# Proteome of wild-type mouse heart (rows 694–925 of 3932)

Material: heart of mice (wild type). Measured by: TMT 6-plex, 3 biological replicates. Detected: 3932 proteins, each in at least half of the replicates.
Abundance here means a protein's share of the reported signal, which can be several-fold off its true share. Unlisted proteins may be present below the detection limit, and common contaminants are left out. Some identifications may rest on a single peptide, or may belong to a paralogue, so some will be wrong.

| Gene name | Accession | Description | Amount (%) |
| --- | --- | --- | --- |
| Ptges3 | Q9R0Q7 | Prostaglandin E synthase 3 | 0.03 |
| Glrx5 | Q80Y14 | Glutaredoxin-related protein 5, mitochondrial | 0.03 |
| Psma3 | O70435 | Proteasome subunit alpha type-3 | 0.03 |
| Aars1 | Q8BGQ7 | Alanine--tRNA ligase, cytoplasmic | 0.03 |
| Cisd3 | B1AR13 | CDGSH iron-sulfur domain-containing protein 3, mitochondrial | 0.03 |
| Tsfm | Q9CZR8 | Elongation factor Ts, mitochondrial | 0.03 |
| Flot2 | Q5SS83 | Flotillin 2, isoform CRA_a | 0.03 |
| Nid2 | O88322 | Nidogen-2 | 0.03 |
| Ctnnb1 | Q02248 | Catenin beta-1 | 0.03 |
| Oplah | Q8K010 | 5-oxoprolinase | 0.03 |
| Slc12a7 | Q9WVL3 | Solute carrier family 12 member 7 | 0.03 |
| Dctn2 | Q99KJ8 | Dynactin subunit 2 | 0.03 |
| Timm50 | Q9D880 | Mitochondrial import inner membrane translocase subunit TIM50 | 0.029 |
| Rps12 | A0A1W2P7A1 | 40S ribosomal protein S12 | 0.029 |
| Gars1 | Q9CZD3 | Glycine--tRNA ligase | 0.029 |
| Gm20547 | B8JJN0 | Predicted gene 20547 | 0.029 |
| Gmpr | Q9DCZ1 | GMP reductase 1 | 0.029 |
| Hnrnpl | G5E924 | Heterogeneous nuclear ribonucleoprotein L | 0.029 |
| Aldh9a1 | Q9JLJ2 | 4-trimethylaminobutyraldehyde dehydrogenase | 0.029 |
| Camk2d | A0A0G2JGS4 | Calcium/calmodulin-dependent protein kinase type II subunit delta | 0.029 |
| Dnm2 | F8WIV5 | Dynamin-2 | 0.029 |
| Pdia6 | Q3TML0 | Protein disulfide-isomerase A6 | 0.029 |
| Hnrnpd | Q60668 | Heterogeneous nuclear ribonucleoprotein D0 | 0.029 |
| Col15a1 | O35206 | Collagen alpha-1(XV) chain | 0.029 |
| Ttr | P07309 | Transthyretin | 0.029 |
| Dnajc11 | Q5U458 | DnaJ homolog subfamily C member 11 | 0.029 |
| Hist1h2af | Q8CGP5 | Histone H2A type 1-F | 0.029 |
| Pgp | Q8CHP8 | Glycerol-3-phosphate phosphatase | 0.029 |
| Blmh | Q8R016 | Bleomycin hydrolase | 0.029 |
| Fahd2a | Q3TC72 | Oxaloacetate tautomerase Fahd2a, mitochondrial | 0.029 |
| Rps17 | P63276 | Small ribosomal subunit protein eS17 | 0.029 |
| Psmd7 | P26516 | 26S proteasome non-ATPase regulatory subunit 7 | 0.029 |
| Echdc3 | Q9D7J9 | Enoyl-CoA hydratase domain-containing protein 3, mitochondrial | 0.029 |
| Rab7a | P51150 | Ras-related protein Rab-7a | 0.029 |
| Rpl35a | O55142 | Large ribosomal subunit protein eL33 | 0.029 |
| Ahsa1 | Q8BK64 | Activator of 90 kDa heat shock protein ATPase homolog 1 | 0.028 |
| Psma2 | P49722 | Proteasome subunit alpha type-2 | 0.028 |
| Cntln | A2AM05 | Centlein | 0.028 |
| Mrpl3 | Q99N95 | Large ribosomal subunit protein uL3m | 0.028 |
| Limch1 | D3YU22 | LIM and calponin homology domains-containing protein 1 | 0.028 |
| Arpc2 | Q9CVB6 | Actin-related protein 2/3 complex subunit 2 | 0.028 |
| Agpat3 | Q9D517 | 1-acyl-sn-glycerol-3-phosphate acyltransferase gamma | 0.028 |
| Abcb8 | Q9CXJ4 | Mitochondrial potassium channel ATP-binding subunit | 0.028 |
| Actr3 | Q99JY9 | Actin-related protein 3 | 0.028 |
| Dnajb4 | Q9D832 | DnaJ homolog subfamily B member 4 | 0.028 |
| Rps23 | P62267 | Small ribosomal subunit protein uS12 | 0.028 |
| Pdlim1 | O70400 | PDZ and LIM domain protein 1 | 0.028 |
| Ndufb3 | Q9CQZ6 | NADH dehydrogenase [ubiquinone] 1 beta subcomplex subunit 3 | 0.028 |
| Pacsin3 | Q99JB8 | Protein kinase C and casein kinase II substrate protein 3 | 0.028 |
| Prkaca | P05132 | cAMP-dependent protein kinase catalytic subunit alpha | 0.028 |
| Dnpep | Q3TVK3 | Aspartyl aminopeptidase | 0.028 |
| Qars1 | Q8BML9 | Glutamine--tRNA ligase | 0.028 |
| Cmbl | Q8R1G2 | Carboxymethylenebutenolidase homolog | 0.028 |
| Tardbp | Q921F2 | TAR DNA-binding protein 43 | 0.028 |
| Myh14 | Q6URW6 | Myosin-14 | 0.028 |
| Purb | O35295 | Transcriptional regulator protein Pur-beta | 0.028 |
| Cttn | Q60598 | Src substrate cortactin | 0.027 |
| Psmd14 | O35593 | 26S proteasome non-ATPase regulatory subunit 14 | 0.027 |
| Psmc5 | P62196 | 26S proteasome regulatory subunit 8 | 0.027 |
| Myl6 | Q60605 | Myosin light polypeptide 6 | 0.027 |
| Aldh1b1 | Q9CZS1 | Aldehyde dehydrogenase X, mitochondrial | 0.027 |
| Rab11b | P46638 | Ras-related protein Rab-11B | 0.027 |
| Adsl | P54822 | Adenylosuccinate lyase | 0.027 |
| Obscn | E9QQ96 | Obscurin | 0.027 |
| Rplp1 | P47955 | Large ribosomal subunit protein P1 | 0.027 |
| Ckap5 | A2AGT5 | Cytoskeleton-associated protein 5 | 0.027 |
| Metap2 | Q3UI33 | Methionine aminopeptidase 2 | 0.027 |
| Col6a6 | E9Q6A6 | Collagen alpha-6(VI) chain | 0.027 |
| Mtnd4 | P03911 | NADH-ubiquinone oxidoreductase chain 4 | 0.027 |
| Ca1 | P13634 | Carbonic anhydrase 1 | 0.027 |
| Ap1b1 | O35643 | AP-1 complex subunit beta-1 | 0.027 |
| Rtcb | Q99LF4 | RNA-splicing ligase RtcB homolog | 0.027 |
| Trdn | E9Q9K5 | Triadin | 0.027 |
| Sept7 | E9Q1G8 | Septin-7 | 0.027 |
| Acacb | E9Q4Z2 | Acetyl-CoA carboxylase 2 | 0.027 |
| Lars2 | Q8VDC0 | Probable leucine--tRNA ligase, mitochondrial | 0.027 |
| Hp | Q61646 | Haptoglobin | 0.027 |
| Nono | Q99K48 | Non-POU domain-containing octamer-binding protein | 0.027 |
| Gpd2 | Q64521 | Glycerol-3-phosphate dehydrogenase, mitochondrial | 0.027 |
| Eif5 | P59325 | Eukaryotic translation initiation factor 5 | 0.027 |
| Iqgap1 | Q9JKF1 | Ras GTPase-activating-like protein IQGAP1 | 0.027 |
| Snd1 | Q78PY7 | Staphylococcal nuclease domain-containing protein 1 | 0.027 |
| Abhd11 | Q8K4F5 | sn-1-specific diacylglycerol lipase ABHD11 | 0.027 |
| Rpl14 | Q9CR57 | Large ribosomal subunit protein eL14 | 0.027 |
| Pdk1 | Q8BFP9 | [Pyruvate dehydrogenase (acetyl-transferring)] kinase isozyme 1, mitochondrial | 0.027 |
| Mif | P34884 | Macrophage migration inhibitory factor | 0.027 |
| Nap1l4 | B7ZNL2 | Nap1l4 protein | 0.026 |
| Slc25a42 | Q8R0Y8 | Mitochondrial coenzyme A transporter SLC25A42 | 0.026 |
| Coq3 | Q8BMS4 | Ubiquinone biosynthesis O-methyltransferase, mitochondrial | 0.026 |
| Ptgr3 | Q8BGC4 | Prostaglandin reductase-3 | 0.026 |
| Tuba4a | A0A0A0MQA5 | Tubulin alpha chain | 0.026 |
| Copa | F8WHL2 | Coatomer subunit alpha | 0.026 |
| Endog | O08600 | Endonuclease G, mitochondrial | 0.026 |
| Anxa11 | P97384 | Annexin A11 | 0.026 |
| Cav1 | P49817 | Caveolin-1 | 0.026 |
| Vwa5a | Q99KC8 | von Willebrand factor A domain-containing protein 5A | 0.026 |
| Coro1c | Q9WUM4 | Coronin-1C | 0.026 |
| Tpt1 | P63028 | Translationally-controlled tumor protein | 0.026 |
| Ak2 | Q9WTP6 | Adenylate kinase 2, mitochondrial | 0.026 |
| Timm9 | Q9WV98 | Mitochondrial import inner membrane translocase subunit Tim9 | 0.026 |
| C4b | P01029 | Complement C4-B | 0.026 |
| Eif4a1 | P60843 | Eukaryotic initiation factor 4A-I | 0.026 |
| Cul5 | G3X914 | Cullin-5 | 0.026 |
| Abcb7 | Q61102 | Iron-sulfur clusters transporter ABCB7, mitochondrial | 0.026 |
| Mat2a | Q3THS6 | S-adenosylmethionine synthase isoform type-2 | 0.026 |
| Actb | P60710 | Actin, cytoplasmic 1 | 0.026 |
| Prelp | Q9JK53 | Prolargin | 0.026 |
| H1-5 | P43276 | Histone H1.5 | 0.026 |
| Hagh | G5E8T9 | Hydroxyacyl glutathione hydrolase | 0.026 |
| Suox | Q8R086 | Sulfite oxidase, mitochondrial | 0.026 |
| Sirt5 | Q8K2C6 | NAD-dependent protein deacylase sirtuin-5, mitochondrial | 0.026 |
| Isoc2a | P85094 | Isochorismatase domain-containing protein 2A | 0.026 |
| Acyp1 | E9QJT5 | Acylphosphatase | 0.025 |
| Capn2 | O08529 | Calpain-2 catalytic subunit | 0.025 |
| Gnai2 | P08752 | Guanine nucleotide-binding protein G(i) subunit alpha-2 | 0.025 |
| Ak4 | Q9WUR9 | Adenylate kinase 4, mitochondrial | 0.025 |
| Ndufaf2 | Q59J78 | NADH dehydrogenase [ubiquinone] 1 alpha subcomplex assembly factor 2 | 0.025 |
| Cmpk1 | Q9DBP5 | UMP-CMP kinase | 0.025 |
| Synpo | E9Q3E2 | Synaptopodin | 0.025 |
| Lars1 | Q8BMJ2 | Leucine--tRNA ligase, cytoplasmic | 0.025 |
| Txn2 | P97493 | Thioredoxin, mitochondrial | 0.025 |
| Atox1 | O08997 | Copper transport protein ATOX1 | 0.025 |
| Rpl18a | P62717 | Large ribosomal subunit protein eL20 | 0.025 |
| Uqcrh | P99028 | Cytochrome b-c1 complex subunit 6, mitochondrial | 0.025 |
| Apip | Q9WVQ5 | Methylthioribulose-1-phosphate dehydratase | 0.025 |
| Mpst | Q99J99 | 3-mercaptopyruvate sulfurtransferase | 0.025 |
| Amacr | O09174 | Alpha-methylacyl-CoA racemase | 0.025 |
| Mcee | Q9D1I5 | Methylmalonyl-CoA epimerase, mitochondrial | 0.025 |
| Gdi1 | P50396 | Rab GDP dissociation inhibitor alpha | 0.025 |
| Rpn1 | Q91YQ5 | Dolichyl-diphosphooligosaccharide--protein glycosyltransferase subunit 1 | 0.025 |
| Mrpl2 | Q9D773 | Large ribosomal subunit protein uL2m | 0.025 |
| Rps25 | P62852 | Small ribosomal subunit protein eS25 | 0.025 |
| Acsf3 | Q3URE1 | Malonate--CoA ligase ACSF3, mitochondrial | 0.025 |
| Hnrnpc | Q9Z204 | Heterogeneous nuclear ribonucleoproteins C1/C2 | 0.025 |
| Ppp1r7 | Q3UM45 | Protein phosphatase 1 regulatory subunit 7 | 0.024 |
| Pgls | Q9CQ60 | 6-phosphogluconolactonase | 0.024 |
| Dpysl3 | E9PWE8 | Dihydropyrimidinase-related protein 3 | 0.024 |
| Spg7 | Q3ULF4 | Mitochondrial inner membrane m-AAA protease component paraplegin | 0.024 |
| Itih2 | G3X977 | Inter-alpha trypsin inhibitor, heavy chain 2 | 0.024 |
| Nmnat3 | Q99JR6 | Nicotinamide/nicotinic acid mononucleotide adenylyltransferase 3 | 0.024 |
| Mecp2 | Q9Z2D6 | Methyl-CpG-binding protein 2 | 0.024 |
| Clpx | Q9JHS4 | ATP-dependent clpX-like chaperone, mitochondrial | 0.024 |
| Mmaa | Q8C7H1 | Methylmalonic aciduria type A homolog, mitochondrial | 0.024 |
| Ndufb11 | O09111 | NADH dehydrogenase [ubiquinone] 1 beta subcomplex subunit 11, mitochondrial | 0.024 |
| Akap1 | O08715 | A-kinase anchor protein 1, mitochondrial | 0.024 |
| Fyco1 | Q8VDC1 | FYVE and coiled-coil domain-containing protein 1 | 0.024 |
| Rpl29 | P47915 | Large ribosomal subunit protein eL29 | 0.024 |
| Lactb | Q9EP89 | Serine beta-lactamase-like protein LACTB, mitochondrial | 0.024 |
| Mrrf | Q9D6S7 | Ribosome-recycling factor, mitochondrial | 0.024 |
| Ywhah | P68510 | 14-3-3 protein eta | 0.024 |
| Myot | Q9JIF9 | Myotilin | 0.024 |
| Tf | Q921I1 | Serotransferrin | 0.024 |
| Bcl2l13 | P59017 | Bcl-2-like protein 13 | 0.024 |
| Pdpr | Q7TSQ8 | Pyruvate dehydrogenase phosphatase regulatory subunit, mitochondrial | 0.024 |
| Lmcd1 | Q8VEE1 | LIM and cysteine-rich domains protein 1 | 0.024 |
| Pcbp1 | P60335 | Poly(rC)-binding protein 1 | 0.024 |
| Slc27a1 | Q60714 | Long-chain fatty acid transport protein 1 | 0.024 |
| Rab10 | P61027 | Ras-related protein Rab-10 | 0.024 |
| Cndp2 | Q9D1A2 | Cytosolic non-specific dipeptidase | 0.024 |
| Psma5 | Q9Z2U1 | Proteasome subunit alpha type-5 | 0.024 |
| Gyg | K3W4S6 | Glycogenin | 0.024 |
| Cops4 | O88544 | COP9 signalosome complex subunit 4 | 0.024 |
| RTRAF | Q9CQE8 | RNA transcription, translation and transport factor protein | 0.024 |
| Mypn | Q5DTJ9 | Myopalladin | 0.024 |
| Trim28 | Q62318 | Transcription intermediary factor 1-beta | 0.024 |
| Msrb2 | Q78J03 | Methionine-R-sulfoxide reductase B2, mitochondrial | 0.024 |
| Rpl9 | P51410 | Large ribosomal subunit protein uL6 | 0.024 |
| Cdc37 | Q61081 | Hsp90 co-chaperone Cdc37 | 0.023 |
| Tmem143 | G3X9F4 | Transmembrane protein 143 | 0.023 |
| Ube2m | P61082 | NEDD8-conjugating enzyme Ubc12 | 0.023 |
| Vars1 | Q9Z1Q9 | Valine--tRNA ligase | 0.023 |
| Mapre2 | Q8R001 | Microtubule-associated protein RP/EB family member 2 | 0.023 |
| Hspb7 | P35385 | Heat shock protein beta-7 | 0.023 |
| Grb2 | Q60631 | Growth factor receptor-bound protein 2 | 0.023 |
| Pls3 | Q99K51 | Plastin-3 | 0.023 |
| Pdia4 | A0A0R4J0Z1 | Protein disulfide-isomerase A4 | 0.023 |
| Mtfp1 | Q9CRB8 | Mitochondrial fission process protein 1 | 0.023 |
| Sorbs1 | D3Z5J3 | Sorbin and SH3 domain-containing protein 1 | 0.023 |
| Ap2b1 | Q9DBG3 | AP-2 complex subunit beta | 0.023 |
| Ide | F6RPJ9 | Insulin-degrading enzyme | 0.023 |
| Rpl38 | Q9JJI8 | Large ribosomal subunit protein eL38 | 0.023 |
| F2 | P19221 | Prothrombin | 0.023 |
| Syncrip | Q7TMK9 | Heterogeneous nuclear ribonucleoprotein Q | 0.023 |
| mCG_116671 | A0A1Y7VKY1 |  | 0.023 |
| Dynll2 | Q9D0M5 | Dynein light chain 2, cytoplasmic | 0.023 |
| Anxa3 | O35639 | Annexin A3 | 0.023 |
| Dhrs11 | Q3U0B3 | Dehydrogenase/reductase SDR family member 11 | 0.023 |
| Rps24 | P62849 | Small ribosomal subunit protein eS24 | 0.023 |
| Fth1 | P09528 | Ferritin heavy chain | 0.023 |
| Ndufaf4 | Q9D1H6 | NADH dehydrogenase [ubiquinone] 1 alpha subcomplex assembly factor 4 | 0.023 |
| As3mt | Q91WU5 | Arsenite methyltransferase | 0.023 |
| S100a11 | P50543 | Protein S100-A11 | 0.023 |
| Palmd | A0A0R4J0J0 | Palmdelphin | 0.023 |
| Epb41 | A2A838 | Protein 4.1 | 0.023 |
| Adh1 | P00329 | Alcohol dehydrogenase 1 | 0.023 |
| Bola3 | E9PX89 | BolA-like protein 3 | 0.023 |
| Txnrd1 | Q9JMH6 | Thioredoxin reductase 1, cytoplasmic | 0.023 |
| L2hgdh | Q91YP0 | L-2-hydroxyglutarate dehydrogenase, mitochondrial | 0.022 |
| Aldh1l2 | Q8K009 | Mitochondrial 10-formyltetrahydrofolate dehydrogenase | 0.022 |
| Sacm1l | Q9EP69 | Phosphatidylinositol-3-phosphatase SAC1 | 0.022 |
| Psmd3 | P14685 | 26S proteasome non-ATPase regulatory subunit 3 | 0.022 |
| Psmd4 | O35226 | 26S proteasome non-ATPase regulatory subunit 4 | 0.022 |
| Mrps9 | Q9D7N3 | Small ribosomal subunit protein uS9m | 0.022 |
| Mrps22 | Q9CXW2 | Small ribosomal subunit protein mS22 | 0.022 |
| Arpc1a | Q9R0Q6 | Actin-related protein 2/3 complex subunit 1A | 0.022 |
| Anxa7 | Q07076 | Annexin A7 | 0.022 |
| Sgca | P82350 | Alpha-sarcoglycan | 0.022 |
| Apoh | Q01339 | Beta-2-glycoprotein 1 | 0.022 |
| Psmb3 | Q9R1P1 | Proteasome subunit beta type-3 | 0.022 |
| Farsa | Q8C0C7 | Phenylalanine--tRNA ligase alpha subunit | 0.022 |
| Ptcd3 | Q14C51 | Small ribosomal subunit protein mS39 | 0.022 |
| Pgd | Q9DCD0 | 6-phosphogluconate dehydrogenase, decarboxylating | 0.022 |
| Oxsm | Q9D404 | 3-oxoacyl-[acyl-carrier-protein] synthase, mitochondrial | 0.022 |
| Gpx3 | P46412 | Glutathione peroxidase 3 | 0.022 |
| Macroh2a1 | Q9QZQ8 | Core histone macro-H2A.1 | 0.022 |
| Timm10 | P62073 | Mitochondrial import inner membrane translocase subunit Tim10 | 0.022 |
| Cltb | Q6IRU5 | Clathrin light chain B | 0.022 |
| Hnrnpa1 | Q5EBP8 | Heterogeneous nuclear ribonucleoprotein A1 | 0.022 |
| Pdcd5 | P56812 | Programmed cell death protein 5 | 0.022 |
| Rpl23 | P62830 | Large ribosomal subunit protein uL14 | 0.022 |
| Usp14 | Q9JMA1 | Ubiquitin carboxyl-terminal hydrolase 14 | 0.022 |
| Asph | Q8BSY0 | Aspartyl/asparaginyl beta-hydroxylase | 0.022 |
| Rpl28 | P41105 | Large ribosomal subunit protein eL28 | 0.022 |
| Col4a2 | P08122 | Collagen alpha-2(IV) chain | 0.022 |
| Emc1 | Q8C7X2 | ER membrane protein complex subunit 1 | 0.022 |
| Aldh1a1 | P24549 | Aldehyde dehydrogenase 1A1 | 0.022 |
| Txndc17 | Q9CQM5 | Thioredoxin domain-containing protein 17 | 0.022 |
| Psmd12 | Q9D8W5 | 26S proteasome non-ATPase regulatory subunit 12 | 0.022 |
| H2ax | P27661 | Histone H2AX | 0.022 |
| Lzic | Q8K3C3 | Protein LZIC | 0.022 |
| Hmgb2 | P30681 | High mobility group protein B2 | 0.022 |
| Cab39 | Q06138 | Calcium-binding protein 39 | 0.022 |